At5g03430 – FAD synthase in Arabidopsis thaliana [AT5G03430]

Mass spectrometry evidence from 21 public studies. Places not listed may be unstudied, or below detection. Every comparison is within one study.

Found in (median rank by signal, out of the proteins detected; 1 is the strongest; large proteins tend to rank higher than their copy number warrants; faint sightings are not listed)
shoot | #2100 of 6000 (3 studies, 850 to 4300)
root | #2800 of 7100 (4 studies, 1900 to 4100)
leaf epidermis (Arabidopsis thaliana with Fusarium graminearum) | #2100 of 3600 (1 study)
seedling | #2500 of 5200 (10 studies, middle half 2200 to 3200)
whole plant | #2400 of 4800 (4 studies, 910 to 2900)
leaf epidermis | #2100 of 3700 (1 study)
leaf | #2100 of 3200 (2 studies, 1800 to 2400)

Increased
bpg2-2 mutant vs wild type, in 3-day-old Arabidopsis thaliana seedlings: 3.8-fold (n=3)